Title: groES – Co-chaperonin GroES, Proteus mirabilis

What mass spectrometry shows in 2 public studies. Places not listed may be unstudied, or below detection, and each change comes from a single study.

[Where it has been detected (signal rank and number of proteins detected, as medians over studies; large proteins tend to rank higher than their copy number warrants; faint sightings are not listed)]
* biofilm (Proteus mirabilis with Escherichia coli with Enterococcus faecalis)  no. 31 of 5700 (1 study)
* biofilm (Proteus mirabilis with Escherichia coli)  no. 30 of 5300 (1 study)
* biofilm (Proteus mirabilis with Enterococcus faecalis)  no. 30 of 5000 (1 study)
* cultured cells  no. 65 of 1700 (1 study)